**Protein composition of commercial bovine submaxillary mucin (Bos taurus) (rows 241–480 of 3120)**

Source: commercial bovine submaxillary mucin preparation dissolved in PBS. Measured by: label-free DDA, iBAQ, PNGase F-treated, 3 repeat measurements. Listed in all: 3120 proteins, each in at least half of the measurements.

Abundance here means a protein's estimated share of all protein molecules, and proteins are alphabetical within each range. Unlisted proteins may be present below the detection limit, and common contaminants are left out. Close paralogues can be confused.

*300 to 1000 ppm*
Ig lamda chain variable region (A0A3Q1LWV8); Uncharacterized protein (A0A3Q1M115); Ig-like domain-containing protein (A0A3Q1N3I9); Acyl-CoA binding domain containing 3 (ACBD3); Low molecular weight phosphotyrosine protein phosphatase (ACP1); Acyl-coenzyme A synthetase ACSM1, mitochondrial (ACSM1); Alpha-actinin-1 (ACTN1); N-acyl-aliphatic-L-amino acid amidohydrolase (ACY1); Acireductone dioxygenase (ADI1); Adenosine kinase (ADK); Adenylate kinase isoenzyme 1 (AK1); Aldo_ket_red domain-containing protein (AKR7A2); Methylmalonate-semialdehyde/malonate-semialdehyde dehydrogenase [acylating], mitochondrial (ALDH6A1); Alpha-aminoadipic semialdehyde dehydrogenase (ALDH7A1); Acidic leucine-rich nuclear phosphoprotein 32 family member A (ANP32A); Rho GDP-dissociation inhibitor 1 (ARHGDIA); Actin-related protein 2/3 complex subunit 2 (ARPC2); Argininosuccinate lyase (ASL); Asparagine synthetase [glutamine-hydrolyzing] (ASNS); V-type proton ATPase catalytic subunit A (ATP6V1A); Zinc-alpha-2-glycoprotein (AZGP1); Complement component C9 (C9); Calumenin (CALU); Cullin-associated NEDD8-dissociated protein 1 (CAND1); Adenylyl cyclase-associated protein 1 (CAP1); F-actin-capping protein subunit alpha-1 (CAPZA1); F-actin-capping protein subunit alpha-2 (CAPZA2); CD9 antigen (CD9).
Hsp90 co-chaperone Cdc37 (CDC37); Cell division control protein 42 homolog (CDC42); Carboxymethylenebutenolidase homolog (CMBL); Coatomer subunit alpha (COPA); Coatomer subunit beta (COPB1); Coatomer subunit beta' (COPB2); Coatomer subunit gamma-1 (COPG1); Coatomer subunit zeta-1 (COPZ1); Coronin (CORO1B); Lambda-crystallin homolog (CRYL1); Zeta-crystallin (CRYZ); Cysteine and glycine-rich protein 1 (CSRP1); Cathepsin D (CTSD); Spliceosome RNA helicase DDX39B (DDX39B); Aspartyl aminopeptidase (DNPEP); Dipeptidyl peptidase 3 (DPP3); Destrin (DSTN); Enoyl-CoA hydratase, mitochondrial (ECHS1); Elongin-C (ELOC); Epoxide hydrolase (EPHX1); Glutamyl-prolyl-tRNA synthetase 1 (EPRS1); Endoplasmic reticulum resident protein 44 (ERP44); Fructose-1,6-bisphosphatase 1 (FBP1); Fibrinogen beta chain (FGB); Fibrinogen gamma-B chain (FGG); Fumarate hydratase, mitochondrial (FH); Peptidyl-prolyl cis-trans isomerase FKBP2 (FKBP2); Filamin A (FLNA).
Glucose-6-phosphate 1-dehydrogenase (G6PD); UDP-glucose 4-epimerase (GALE); 1,4-alpha-glucan branching enzyme (GBE1); 2-amino-3-ketobutyrate coenzyme A ligase, mitochondrial (GCAT); Glutamate--cysteine ligase (GCLC); Lactoylglutathione lyase (GLO1); GDP-mannose pyrophosphorylase A (GMPPA); Guanine nucleotide-binding protein G(I)/G(S)/G(T) subunit beta-2 (GNB2); Glucosamine-6-phosphate deaminase 1 (GNPDA1); Glucosamine 6-phosphate N-acetyltransferase (GNPNAT1); Glycerol-3-phosphate dehydrogenase (GPD1L); Gelsolin (GSN); Glutathione synthetase (GSS); Histone H2A.V (H2AZ2/H2AZ1); Histidine--tRNA ligase, cytoplasmic (HARS1); High mobility group protein B1 (HMGB1); Heterogeneous nuclear ribonucleoprotein A/B (HNRNPAB); Heterogeneous nuclear ribonucleoprotein D (HNRNPD); Heterogeneous nuclear ribonucleoprotein A0 (HNRPA0); Haptoglobin (HP); Hypoxanthine-guanine phosphoribosyltransferase (HPRT1); Hemopexin (HPX); 3-hydroxyacyl-CoA dehydrogenase type-2 (HSD17B10); Heat shock 70 kDa protein 4 (HSPA4); Heat shock protein family A (Hsp70) member 6 (HSPA6); Heat shock protein beta-1 (HSPB1); 60 kDa heat shock protein, mitochondrial (HSPD1); Importin 5 (IPO5).
IQ motif containing GTPase activating protein 2 (IQGAP2); Inter-alpha-trypsin inhibitor heavy chain H1 (ITIH1); Inter-alpha-trypsin inhibitor heavy chain H4 (ITIH4); Glutathione S-transferase LANCL1 (LANCL1); Cytosol aminopeptidase (LAP3); Lipocln_cytosolic_FA-bd_dom domain-containing protein (LOC104969118); Uncharacterized protein (LOC104975830); Glutathione-dependent dehydroascorbate reductase (LOC785216); U6 snRNA-associated Sm-like protein LSm3 (LSM3); Lumican (LUM); Leucine zipper transcription factor-like protein 1 (LZTFL1); S-adenosylmethionine synthase (MAT2A); Malate dehydrogenase, mitochondrial (MDH2); Moesin (MSN); Mitochondrial peptide methionine sulfoxide reductase (MSRA); Nucleosome assembly protein 1-like 1 (NAP1L1); Nucleosome assembly protein 1-like 4 (NAP1L4); Nicotinate phosphoribosyltransferase (NAPRT); NAD(P)H-hydrate epimerase (NAXE); Niban apoptosis regulator 1 (NIBAN1); Nucleoside diphosphate kinase B (NME2); NmrA-like family domain-containing protein 1 (NMRAL1); Nucleophosmin (NPM1); NAD(P)H dehydrogenase, quinone 1 (NQO1); N-ribosyldihydronicotinamide:quinone reductase 2 (NQO2); Ornithine aminotransferase, mitochondrial (OAT); Obg-like ATPase 1 (OLA1); Alpha-1-acid glycoprotein (ORM1).
Ubiquitin thioesterase (OTUB1); Proliferation-associated 2G4 (PA2G4); Protein kinase C and casein kinase substrate in neurons 2 (PACSIN2); Platelet-activating factor acetylhydrolase IB subunit beta (PAFAH1B1); Platelet-activating factor acetylhydrolase IB subunit alpha2 (PAFAH1B2P68402); Platelet-activating factor acetylhydrolase IB subunit alpha1 (PAFAH1B3); Parkinson disease protein 7 homolog (PARK7); Parvin alpha (PARVA); Poly(RC) binding protein 2 (PCBP2); Programmed cell death 6 interacting protein (PDCD6IP); Chronophin (PDXP); Phosphatidylethanolamine-binding protein 1 (PEBP1); Peptidase D (PEPD); Phosphoacetylglucosamine mutase (PGM3); 14 kDa phosphohistidine phosphatase (PHPT1); Phosphatidylinositol transfer protein beta isoform (PITPNB); Pyridoxal phosphate homeostasis protein (PLPBP); Peptidyl-prolyl cis-trans isomerase B (PPIB); Protein phosphatase 1 regulatory subunit 7 (PPP1R7); Peroxiredoxin-5, mitochondrial (PRDX5); cAMP-dependent protein kinase catalytic subunit alpha (PRKACA); cAMP-dependent protein kinase catalytic subunit beta (PRKACB); cAMP-dependent protein kinase type II-beta regulatory subunit (PRKAR2B); Glucosidase 2 subunit beta (PRKCSH); Proline rich coiled-coil 1 (PRRC1); Phosphoserine aminotransferase (PSAT1); Proteasome subunit alpha type-1 (PSMA1); Proteasome subunit alpha type-2 (PSMA2).
Proteasome subunit alpha type-4 (PSMA4); Proteasome subunit alpha type-7 (PSMA7); Proteasome subunit beta type-1 (PSMB1); Proteasome subunit beta type-5 (PSMB5); 26S proteasome non-ATPase regulatory subunit 12 (PSMD12); 26S proteasome non-ATPase regulatory subunit 13 (PSMD13); 26S proteasome non-ATPase regulatory subunit 5 (PSMD5); Prostaglandin E synthase 3 (PTGES3); Prostaglandin reductase 1 (PTGR1); Serine/threonine-protein phosphatase 2A activator (PTPA); Protein-tyrosine-phosphatase (PTPN6); Purine rich element binding protein A (PURA); Dihydropteridine reductase (QDPR); RAB2A, member RAS onco family (RAB2A); Ras-related protein Rab-3 (RAB3D); Ras-related protein Rab-5A (RAB5A); Prenylated Rab acceptor protein 1 (RABAC1); Small ribosomal subunit protein RACK1 (RACK1); Ras-related protein Rap-1b (RAP1B); Arginine--tRNA ligase, cytoplasmic (RARS1); Histone-binding protein RBBP4 (RBBP4); Receptor expression-enhancing protein 5 (REEP5); Oligoribonuclease, mitochondrial (REXO2); Large ribosomal subunit protein uL16 (RPL10/RPL10L); Large ribosomal subunit protein uL1 (RPL10A); Large ribosomal subunit protein uL5 (RPL11); Large ribosomal subunit protein uL13 (RPL13A); 60S ribosomal protein L14 (RPL14).
Large ribosomal subunit protein eL15 (RPL15); Large ribosomal subunit protein uL22 (RPL17); Large ribosomal subunit protein eL20 (RPL18A); 60S ribosomal protein L21 (RPL21); Large ribosomal subunit protein eL24 (RPL24); Large ribosomal subunit protein eL28 (RPL28); Large ribosomal subunit protein uL3 (RPL3); Large ribosomal subunit protein eL30 (RPL30); Large ribosomal subunit protein eL31 (RPL31); Large ribosomal subunit protein eL32 (RPL32); Large ribosomal subunit protein uL29 (RPL35); Large ribosomal subunit protein eL33 (RPL35A); Large ribosomal subunit protein eL42 (RPL36A); Large ribosomal subunit protein uL2 (RPL8); Large ribosomal subunit protein uL10 (RPLP0); Small ribosomal subunit protein uS17 (RPS11); Small ribosomal subunit protein eS12 (RPS12); Uncharacterized protein (RPS14); Small ribosomal subunit protein uS8 (RPS15A); Small ribosomal subunit protein uS9 (RPS16); Small ribosomal subunit protein eS17 (RPS17); Small ribosomal subunit protein uS12 (RPS23); Small ribosomal subunit protein eS27-like (RPS27L); Small ribosomal subunit protein uS14 (RPS29); Small ribosomal subunit protein uS3 (RPS3); Small ribosomal subunit protein eS1 (RPS3A); Small ribosomal subunit protein eS4 (RPS4); Small ribosomal subunit protein uS7 (RPS5).
Small ribosomal subunit protein eS6 (RPS6); Small ribosomal subunit protein eS7 (RPS7); Small ribosomal subunit protein uS2 (RPSA); Ras suppressor protein 1 (RSU1); Protein S100-B (S100B); Small COPII coat GTPase SAR1A (SAR1A); Sec1 family domain containing 1 (SCFD1); SEC22 vesicle trafficking protein homolog B (S. cerevisiae) (SEC22B); SEC24 homolog D, COPII coat complex component (SEC24D); SEC31 homolog A, COPII coat complex component (SEC31A); Methanethiol oxidase (SELENBP1); Septin-11 (SEPTIN11); Septin-2 (SEPTIN2); Septin-7 (SEPTIN7); Alpha-1-antiproteinase (SERPINA1); Serpin A3-1 (SERPINA3-1); Leukocyte elastase inhibitor (SERPINB1); SERPIND1 protein (SERPIND1); 14-3-3 protein sigma (SFN); Spectrin alpha, non-erythrocytic 1 (SPTAN1); Lupus La protein homolog (SSB); StAR related lipid transfer domain containing 10 (STARD10); Activated RNA polymerase II transcriptional coactivator p15 (SUB1); Succinate--CoA ligase [ADP/GDP-forming] subunit alpha, mitochondrial (SUCLG1); Succinate--CoA ligase [GDP-forming] subunit beta, mitochondrial (SUCLG2); Sulfotransferase (SULT1C4); SYNCRIP protein (SYNCRIP); TRPM8 channel-associated factor 2 (TCAF2).
Transforming growth factor-beta-induced protein ig-h3 (TGFBI); Thiosulfate sulfurtransferase (TST); Tubulin alpha-1B chain (TUBA1B); Tubulin beta-5 chain (TUBB5); Thioredoxin-like 1 (TXNL1); UDP-N-acteylglucosamine pyrophosphorylase 1 (UAP1); Ubiquitin-conjugating enzyme E2 D2 (UBE2D2); UTP--glucose-1-phosphate uridylyltransferase (UGP2); Ubiquitin-related modifier 1 (URM1); Uroporphyrinogen decarboxylase (UROD); Valine--tRNA ligase (VARS1); Vimentin (VIM); Vitronectin (VTN); WD repeat-containing protein 1 (WDR1); Xaa-Pro aminopeptidase 1 (XPNPEP1); 14-3-3 protein gamma (YWHAG).